Title: KINDLIN3 proximity labelling (BioID) in ATRA-differentiated human NB4 cells without added biotin

Human NB4 promyelocytic leukemia cells were matured into neutrophil-like cells with all-trans retinoic acid, and one line expressed the integrin activator KINDLIN3 fused to the biotin ligase BirA. Streptavidin pull-downs were compared between these cells and parental cells lacking BirA, neither given extra biotin, so any labelling relies on the biotin already present in the culture medium. KINDLIN3 binds the tail of the beta2 integrin CD18 and helps talin activate CD11b/CD18.

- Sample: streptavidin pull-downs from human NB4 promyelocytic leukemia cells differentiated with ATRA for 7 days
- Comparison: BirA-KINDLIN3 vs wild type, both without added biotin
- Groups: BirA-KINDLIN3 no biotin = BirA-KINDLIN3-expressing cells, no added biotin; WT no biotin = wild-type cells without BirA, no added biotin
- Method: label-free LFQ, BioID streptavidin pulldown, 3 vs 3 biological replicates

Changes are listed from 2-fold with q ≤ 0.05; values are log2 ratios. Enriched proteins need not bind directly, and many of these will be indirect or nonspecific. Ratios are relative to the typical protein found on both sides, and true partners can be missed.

Of 2257 proteins tested, 118 were enriched.

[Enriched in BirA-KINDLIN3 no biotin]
{"gene_name": "FERMT3", "name": "Fermitin family homolog 3", "log2_ratio": "+7.9", "replicates_agreeing": "3/3"}
{"gene_name": "CORO1B", "name": "Coronin-1B", "log2_ratio": "+7.9", "replicates_agreeing": "3/3"}
{"gene_name": "EIF4B", "name": "Eukaryotic translation initiation factor 4B", "log2_ratio": "+5.5", "replicates_agreeing": "3/3"}
{"gene_name": "GIGYF2", "name": "GRB10-interacting GYF protein 2", "log2_ratio": "+5.2", "replicates_agreeing": "3/3"}
{"gene_name": "MAP4", "name": "Microtubule-associated protein 4", "log2_ratio": "+4.5", "replicates_agreeing": "3/3"}
{"gene_name": "SEPTIN6", "name": "Septin-6", "log2_ratio": "+4.1", "replicates_agreeing": "3/3"}
{"gene_name": "NEK9", "name": "Serine/threonine-protein kinase Nek9", "log2_ratio": "+3.8", "replicates_agreeing": "3/3"}
{"gene_name": "CCT2", "name": "T-complex protein 1 subunit beta", "log2_ratio": "+3.7", "replicates_agreeing": "3/3"}
{"gene_name": "PAICS", "name": "Bifunctional phosphoribosylaminoimidazole carboxylase/phosphoribosylaminoimidazole succinocarboxamide synthetase", "log2_ratio": "+3.6", "replicates_agreeing": "3/3"}
{"gene_name": "ACTR1A", "name": "Alpha-centractin", "log2_ratio": "+3.2", "replicates_agreeing": "3/3"}
{"gene_name": "UTRN", "name": "Utrophin", "log2_ratio": "+3.1", "replicates_agreeing": "3/3"}
{"gene_name": "TBC1D8", "name": "TBC1 domain family member 8", "log2_ratio": "+3.1", "replicates_agreeing": "3/3"}
{"gene_name": "HCLS1", "name": "Hematopoietic lineage cell-specific protein", "log2_ratio": "+3.0", "replicates_agreeing": "3/3"}
{"gene_name": "CCT8", "name": "T-complex protein 1 subunit theta", "log2_ratio": "+3.0", "replicates_agreeing": "3/3"}
{"gene_name": "PLEKHO2", "name": "Pleckstrin homology domain-containing family O member 2", "log2_ratio": "+2.9", "replicates_agreeing": "3/3"}
{"gene_name": "COPG2", "name": "Coatomer subunit gamma-2", "log2_ratio": "+2.9", "replicates_agreeing": "3/3"}
{"gene_name": "EVL", "name": "Ena/VASP-like protein", "log2_ratio": "+2.9", "replicates_agreeing": "3/3"}
{"gene_name": "SEPTIN7", "name": "Septin-7", "log2_ratio": "+2.8", "replicates_agreeing": "3/3"}
{"gene_name": "PABPC1", "name": "Polyadenylate-binding protein 1", "log2_ratio": "+2.7", "replicates_agreeing": "3/3"}
{"gene_name": "DENND4C", "name": "DENN domain-containing protein 4C", "log2_ratio": "+2.7", "replicates_agreeing": "3/3"}
{"gene_name": "COPB2", "name": "Coatomer subunit beta'", "log2_ratio": "+2.7", "replicates_agreeing": "3/3"}
{"gene_name": "DNAJC13", "name": "DnaJ homolog subfamily C member 13", "log2_ratio": "+2.6", "replicates_agreeing": "3/3"}
{"gene_name": "KIF5B", "name": "Kinesin-1 heavy chain", "log2_ratio": "+2.6", "replicates_agreeing": "3/3"}
{"gene_name": "HAUS6", "name": "HAUS augmin-like complex subunit 6", "log2_ratio": "+2.6", "replicates_agreeing": "3/3"}
{"gene_name": "EIF3A", "name": "Eukaryotic translation initiation factor 3 subunit A", "log2_ratio": "+2.6", "replicates_agreeing": "3/3"}
{"gene_name": "VASP", "name": "Vasodilator-stimulated phosphoprotein", "log2_ratio": "+2.6", "replicates_agreeing": "3/3"}
{"gene_name": "CCT5", "name": "T-complex protein 1 subunit epsilon", "log2_ratio": "+2.6", "replicates_agreeing": "3/3"}
{"gene_name": "EDC4", "name": "Enhancer of mRNA-decapping protein 4", "log2_ratio": "+2.5", "replicates_agreeing": "3/3"}
{"gene_name": "TLN1", "name": "Talin-1", "log2_ratio": "+2.4", "replicates_agreeing": "3/3"}
{"gene_name": "DCTN1", "name": "Dynactin subunit 1", "log2_ratio": "+2.3", "replicates_agreeing": "3/3"}
{"gene_name": "CCT7", "name": "T-complex protein 1 subunit eta", "log2_ratio": "+2.3", "replicates_agreeing": "3/3"}
{"gene_name": "XRN1", "name": "5'-3' exoribonuclease 1", "log2_ratio": "+2.3", "replicates_agreeing": "3/3"}
{"gene_name": "CCT4", "name": "T-complex protein 1 subunit delta", "log2_ratio": "+2.3", "replicates_agreeing": "3/3"}
{"gene_name": "PXN", "name": "Paxillin", "log2_ratio": "+2.2", "replicates_agreeing": "3/3"}
{"gene_name": "N4BP2", "name": "NEDD4-binding protein 2", "log2_ratio": "+2.2", "replicates_agreeing": "3/3"}
{"gene_name": "FASN", "name": "Fatty acid synthase", "log2_ratio": "+2.2", "replicates_agreeing": "3/3"}
{"gene_name": "DBNL", "name": "Drebrin-like protein", "log2_ratio": "+2.0", "replicates_agreeing": "3/3"}
{"gene_name": "CCT6A", "name": "T-complex protein 1 subunit zeta", "log2_ratio": "+2.0", "replicates_agreeing": "3/3"}
{"gene_name": "MRE11", "name": "Double-strand break repair protein MRE11", "log2_ratio": "+2.0", "replicates_agreeing": "3/3"}
{"gene_name": "SH3KBP1", "name": "SH3 domain-containing kinase-binding protein 1", "log2_ratio": "+2.0", "replicates_agreeing": "3/3"}
{"gene_name": "FKBP15", "name": "FK506-binding protein 15", "log2_ratio": "+1.9", "replicates_agreeing": "3/3"}
{"gene_name": "ALAS1", "name": "5-aminolevulinate synthase, non-specific, mitochondrial", "log2_ratio": "+1.9", "replicates_agreeing": "3/3"}
{"gene_name": "HDLBP", "name": "Vigilin", "log2_ratio": "+1.9", "replicates_agreeing": "3/3"}
{"gene_name": "PRRC2C", "name": "Protein PRRC2C", "log2_ratio": "+1.9", "replicates_agreeing": "3/3"}
{"gene_name": "IKBKE", "name": "Inhibitor of nuclear factor kappa-B kinase subunit epsilon", "log2_ratio": "+1.8", "replicates_agreeing": "3/3"}
{"gene_name": "ARHGAP25", "name": "Rho GTPase-activating protein 25", "log2_ratio": "+1.8", "replicates_agreeing": "3/3"}
{"gene_name": "FXR2", "name": "RNA-binding protein FXR2", "log2_ratio": "+1.8", "replicates_agreeing": "3/3"}
{"gene_name": "SNX5", "name": "Sorting nexin-5", "log2_ratio": "+1.8", "replicates_agreeing": "3/3"}
{"gene_name": "VIM", "name": "Vimentin", "log2_ratio": "+1.8", "replicates_agreeing": "3/3"}
{"gene_name": "CCT3", "name": "T-complex protein 1 subunit gamma", "log2_ratio": "+1.7", "replicates_agreeing": "3/3"}
{"gene_name": "UBAP2L", "name": "Ubiquitin-associated protein 2-like", "log2_ratio": "+1.7", "replicates_agreeing": "3/3"}
{"gene_name": "LPL", "name": "Lipoprotein lipase", "log2_ratio": "+1.7", "replicates_agreeing": "3/3"}
{"gene_name": "SNTB1", "name": "Beta-1-syntrophin", "log2_ratio": "+1.6", "replicates_agreeing": "3/3"}
{"gene_name": "DIAPH2", "name": "Protein diaphanous homolog 2", "log2_ratio": "+1.6", "replicates_agreeing": "3/3"}
{"gene_name": "PTPN13", "name": "Tyrosine-protein phosphatase non-receptor type 13", "log2_ratio": "+1.6", "replicates_agreeing": "3/3"}
{"gene_name": "COPB1", "name": "Coatomer subunit beta", "log2_ratio": "+1.6", "replicates_agreeing": "3/3"}
{"gene_name": "ZCCHC3", "name": "Zinc finger CCHC domain-containing protein 3", "log2_ratio": "+1.6", "replicates_agreeing": "3/3"}
{"gene_name": "RASAL2", "name": "Ras GTPase-activating protein nGAP", "log2_ratio": "+1.6", "replicates_agreeing": "3/3"}
{"gene_name": "LARP1", "name": "La-related protein 1", "log2_ratio": "+1.6", "replicates_agreeing": "3/3"}
{"gene_name": "CAVIN2", "name": "Caveolae-associated protein 2", "log2_ratio": "+1.6", "replicates_agreeing": "3/3"}
{"gene_name": "UPF1", "name": "Regulator of nonsense transcripts 1", "log2_ratio": "+1.5", "replicates_agreeing": "3/3"}
{"gene_name": "CBL", "name": "E3 ubiquitin-protein ligase CBL", "log2_ratio": "+1.5", "replicates_agreeing": "3/3"}
{"gene_name": "ZYX", "name": "Zyxin", "log2_ratio": "+1.5", "replicates_agreeing": "3/3"}
{"gene_name": "SPTBN1", "name": "Spectrin beta chain, non-erythrocytic 1", "log2_ratio": "+1.5", "replicates_agreeing": "3/3"}
{"gene_name": "ASCC3", "name": "Activating signal cointegrator 1 complex subunit 3", "log2_ratio": "+1.5", "replicates_agreeing": "3/3"}
{"gene_name": "TRIO", "name": "Triple functional domain protein", "log2_ratio": "+1.5", "replicates_agreeing": "3/3"}
{"gene_name": "CASP1", "name": "Caspase-1", "log2_ratio": "+1.4", "replicates_agreeing": "3/3"}
{"gene_name": "RAB44", "name": "Ras-related protein Rab-44", "log2_ratio": "+1.4", "replicates_agreeing": "3/3"}
{"gene_name": "ILK", "name": "Scaffold protein ILK", "log2_ratio": "+1.4", "replicates_agreeing": "3/3"}
{"gene_name": "LPXN", "name": "Leupaxin", "log2_ratio": "+1.4", "replicates_agreeing": "3/3"}
{"gene_name": "IFIT5", "name": "Interferon-induced protein with tetratricopeptide repeats 5", "log2_ratio": "+1.3", "replicates_agreeing": "3/3"}
{"gene_name": "CEP170", "name": "Centrosomal protein of 170 kDa", "log2_ratio": "+1.3", "replicates_agreeing": "3/3"}
{"gene_name": "RETN", "name": "Resistin", "log2_ratio": "+1.3", "replicates_agreeing": "3/3"}
{"gene_name": "DYNC1H1", "name": "Cytoplasmic dynein 1 heavy chain 1", "log2_ratio": "+1.3", "replicates_agreeing": "3/3"}
{"gene_name": "EIF4E", "name": "Eukaryotic translation initiation factor 4E", "log2_ratio": "+1.2", "replicates_agreeing": "2/2"}
{"gene_name": "PDLIM5", "name": "PDZ and LIM domain protein 5", "log2_ratio": "+1.2", "replicates_agreeing": "3/3"}
{"gene_name": "PPP1R18", "name": "Phostensin", "log2_ratio": "+1.2", "replicates_agreeing": "3/3"}
{"gene_name": "RAD50", "name": "DNA repair protein RAD50", "log2_ratio": "+1.2", "replicates_agreeing": "3/3"}
{"gene_name": "ARAP3", "name": "Arf-GAP with Rho-GAP domain, ANK repeat and PH domain-containing protein 3", "log2_ratio": "+1.2", "replicates_agreeing": "3/3"}
{"gene_name": "CHPF", "name": "Chondroitin sulfate synthase 2", "log2_ratio": "+1.2", "replicates_agreeing": "3/3"}
{"gene_name": "SYTL3", "name": "Synaptotagmin-like protein 3", "log2_ratio": "+1.2", "replicates_agreeing": "3/3"}
{"gene_name": "G3BP1", "name": "Ras GTPase-activating protein-binding protein 1", "log2_ratio": "+1.2", "replicates_agreeing": "3/3"}
{"gene_name": "PTPN23", "name": "Tyrosine-protein phosphatase non-receptor type 23", "log2_ratio": "+1.2", "replicates_agreeing": "3/3"}
{"gene_name": "CCDC6", "name": "Coiled-coil domain-containing protein 6", "log2_ratio": "+1.1", "replicates_agreeing": "3/3"}
{"gene_name": "FNDC3B", "name": "Fibronectin type III domain-containing protein 3B", "log2_ratio": "+1.1", "replicates_agreeing": "3/3"}
{"gene_name": "EIF2A", "name": "Eukaryotic translation initiation factor 2A", "log2_ratio": "+1.1", "replicates_agreeing": "3/3"}
{"gene_name": "DYNC1I2", "name": "Cytoplasmic dynein 1 intermediate chain 2", "log2_ratio": "+1.1", "replicates_agreeing": "3/3"}
{"gene_name": "PDLIM7", "name": "PDZ and LIM domain protein 7", "log2_ratio": "+1.1", "replicates_agreeing": "3/3"}
{"gene_name": "RASAL3", "name": "RAS protein activator like-3", "log2_ratio": "+1.1", "replicates_agreeing": "3/3"}
{"gene_name": "AGAP2", "name": "Arf-GAP with GTPase, ANK repeat and PH domain-containing protein 2", "log2_ratio": "+1.1", "replicates_agreeing": "3/3"}
{"gene_name": "DMXL2", "name": "DmX-like protein 2", "log2_ratio": "+1.1", "replicates_agreeing": "3/3"}
{"gene_name": "IGF2BP3", "name": "Insulin-like growth factor 2 mRNA-binding protein 3", "log2_ratio": "+1.1", "replicates_agreeing": "3/3"}
{"gene_name": "DCTN2", "name": "Dynactin subunit 2", "log2_ratio": "+1.1", "replicates_agreeing": "3/3"}
{"gene_name": "NCF2", "name": "Neutrophil cytosol factor 2", "log2_ratio": "+1.0", "replicates_agreeing": "3/3"}
{"gene_name": "MID1IP1", "name": "Mid1-interacting protein 1", "log2_ratio": "+1.0", "replicates_agreeing": "3/3"}
{"gene_name": "COPG1", "name": "Coatomer subunit gamma-1", "log2_ratio": "+1.0", "replicates_agreeing": "3/3"}
{"gene_name": "COPA", "name": "Coatomer subunit alpha", "log2_ratio": "+1.0", "replicates_agreeing": "3/3"}
{"gene_name": "GIT2", "name": "ARF GTPase-activating protein GIT2", "log2_ratio": "+1.0", "replicates_agreeing": "3/3"}
{"gene_name": "NUFIP2", "name": "FMR1-interacting protein NUFIP2", "log2_ratio": "+1.0", "replicates_agreeing": "3/3"}

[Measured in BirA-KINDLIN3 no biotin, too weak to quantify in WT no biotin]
{"symbol": "MRTFB", "name": "Myocardin-related transcription factor B", "replicates_detected": "3/3"}
{"symbol": "TPR", "name": "Nucleoprotein TPR", "replicates_detected": "3/3"}
{"symbol": "SEPTIN2", "name": "Septin-2", "replicates_detected": "3/3"}
{"symbol": "RPL22L1", "name": "Ribosomal protein eL22-like", "replicates_detected": "3/3"}
{"symbol": "TXNDC9", "name": "Thioredoxin domain-containing protein 9", "replicates_detected": "3/3"}
{"symbol": "AHNAK", "name": "Neuroblast differentiation-associated protein AHNAK", "replicates_detected": "3/3"}
{"symbol": "WWOX", "name": "WW domain-containing oxidoreductase", "replicates_detected": "3/3"}
{"symbol": "SNAP23", "name": "Synaptosomal-associated protein 23", "replicates_detected": "3/3"}
{"symbol": "G3BP2", "name": "Ras GTPase-activating protein-binding protein 2", "replicates_detected": "3/3"}
{"symbol": "DYNLRB1/DYNLRB2", "name": "Dynein light chain roadblock-type 1", "replicates_detected": "3/3"}
{"symbol": "IGBP1", "name": "Immunoglobulin-binding protein 1", "replicates_detected": "3/3"}
{"symbol": "FUBP3", "name": "Far upstream element-binding protein 3", "replicates_detected": "3/3"}
{"symbol": "MAPRE2", "name": "Microtubule-associated protein RP/EB family member 2", "replicates_detected": "3/3"}
{"symbol": "EIF3E", "name": "Eukaryotic translation initiation factor 3 subunit E", "replicates_detected": "3/3"}
{"symbol": "LRBA", "name": "Lipopolysaccharide-responsive and beige-like anchor protein", "replicates_detected": "3/3"}
{"symbol": "KLC1", "name": "Kinesin light chain 1", "replicates_detected": "3/3"}
{"symbol": "IGSF6", "name": "Immunoglobulin superfamily member 6", "replicates_detected": "3/3"}
{"symbol": "USP15", "name": "Ubiquitin carboxyl-terminal hydrolase 15", "replicates_detected": "3/3"}
{"symbol": "EIF4G3", "name": "Eukaryotic translation initiation factor 4 gamma 3", "replicates_detected": "3/3"}

Even without added biotin, KINDLIN3 itself and a similar set of cytoskeletal proteins (coronin-1B, septins, Ena/VASP proteins, talin-1) are enriched, though mostly less strongly than when biotin is supplied, as expected from labelling driven by the biotin already in the medium.